trmt6 – tRNA (adenine(58)-N(1))-methyltransferase non-catalytic subunit TRM6, Danio rerio

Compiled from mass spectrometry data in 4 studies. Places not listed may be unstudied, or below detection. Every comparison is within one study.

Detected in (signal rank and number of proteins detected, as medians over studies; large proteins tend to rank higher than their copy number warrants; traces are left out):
• PAC2 cells: rank 1900 of 6400 (1 study)
• sperm: rank 3100 of 4700 (1 study)
• larva: rank 3800 of 6000 (1 study)
• larval trunk: rank 4100 of 6800 (1 study)

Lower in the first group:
• zebrafish PAC2 embryonic cell line cultured cells; day 28 (late stationary phase) vs day 4 (early exponential phase): 1.6x (n=3)